## Saliva proteome of weaned pigs with Streptococcus suis meningitis compared with healthy pigs

Saliva was collected with a chewed sponge from weaned male Large White piglets on a commercial farm. Some of the piglets had natural, clinically diagnosed meningitis caused by Streptococcus suis, a major Gram-positive swine pathogen with zoonotic potential; the others were clinically healthy. Pig saliva is a non-invasive sample that carries salivary gland secretions, shed oral epithelial cells and some plasma-derived proteins.

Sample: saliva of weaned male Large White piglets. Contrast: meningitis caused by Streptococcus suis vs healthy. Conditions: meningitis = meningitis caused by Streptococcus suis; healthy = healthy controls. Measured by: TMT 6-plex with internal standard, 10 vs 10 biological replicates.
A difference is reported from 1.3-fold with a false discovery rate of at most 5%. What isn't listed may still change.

Of 120 proteins tested, 10 were higher and 9 lower in “meningitis” than in “healthy”.

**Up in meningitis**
{"gene or accession": "A0A480EV23", "protein id": "A0A480EV23", "description": "Calcium-activated neutral proteinase 1", "fold change": "2.1x", "consistent replicates": "5/5"}
{"gene or accession": "DSG3", "protein id": "A0A4X1VL50", "description": "Cadherin domain-containing protein", "fold change": "1.7x", "consistent replicates": "10/10"}
{"gene or accession": "SERPINB12", "protein id": "A0A4X1TUX8", "description": "SERPIN domain-containing protein", "fold change": "1.6x", "consistent replicates": "10/10"}
{"gene or accession": "VCL", "protein id": "A0A4X1SRF3", "description": "Metavinculin", "fold change": "1.6x", "consistent replicates": "9/10"}
{"gene or accession": "IGHM", "protein id": "A0A287ALC1", "description": "Ig mu chain C region", "fold change": "1.5x", "consistent replicates": "9/10"}
{"gene or accession": "DSC2", "protein id": "A0A287A191", "description": "Uncharacterized protein", "fold change": "1.5x", "consistent replicates": "8/10"}
{"gene or accession": "A0A4X1TK83", "protein id": "A0A4X1TK83", "description": "Ig-like domain-containing protein", "fold change": "1.5x", "consistent replicates": "6/7"}
{"gene or accession": "ECM1", "protein id": "A0A4X1SFT0", "description": "Uncharacterized protein", "fold change": "1.4x", "consistent replicates": "9/10"}
{"gene or accession": "GSN", "protein id": "A0A287A6P1", "description": "Actin-depolymerizing factor", "fold change": "1.4x", "consistent replicates": "8/8"}
{"gene or accession": "A0A4X1TTU1", "protein id": "A0A4X1TTU1", "description": "Adenosine deaminase", "fold change": "1.3x", "consistent replicates": "9/10"}

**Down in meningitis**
{"gene or accession": "LOC100739218", "accession": "A0A4X1T2P9", "name": "Uncharacterized protein", "fold change": "3x", "consistent replicates": "10/10"}
{"gene or accession": "OBP2B", "accession": "A0A287B057", "name": "Lipocln_cytosolic_FA-bd_dom domain-containing protein", "fold change": "1.9x", "consistent replicates": "10/10"}
{"gene or accession": "A0A4X1UES3", "accession": "A0A4X1UES3", "name": "Lipocln_cytosolic_FA-bd_dom domain-containing protein", "fold change": "1.8x", "consistent replicates": "10/10"}
{"gene or accession": "APOA1", "accession": "K7GM40", "name": "Apolipoprotein A-I", "fold change": "1.6x", "consistent replicates": "8/10"}
{"gene or accession": "HBB", "accession": "P02067", "name": "Hemoglobin subunit beta", "fold change": "1.5x", "consistent replicates": "10/10"}
{"gene or accession": "HRG", "accession": "A0A5G2QYD6", "name": "Cystatin domain-containing protein", "fold change": "1.5x", "consistent replicates": "9/10"}
{"gene or accession": "A0A4X1W8Z7", "accession": "A0A4X1W8Z7", "name": "Ig-like domain-containing protein", "fold change": "1.5x", "consistent replicates": "9/10"}
{"gene or accession": "CHIA", "accession": "A0A4X1TA63", "name": "Chitinase", "fold change": "1.5x", "consistent replicates": "8/10"}
{"gene or accession": "P81245", "accession": "P81245", "name": "Odorant-binding protein", "fold change": "1.3x", "consistent replicates": "10/10"}

Several of the proteins higher in sick pigs are epithelial or cytoskeletal: calpain-1, a desmoglein-type cadherin, desmocollin-2, SERPINB12 and gelsolin. Alongside them, IgM and adenosine deaminase point to immune activation. Lower levels are seen for secretory products of the salivary glands (lipocalin-family odorant-binding proteins, chitinase and a submandibular-type protease inhibitor); because the cases were naturally sick, anorexic animals, differences in chewing and saliva flow may contribute.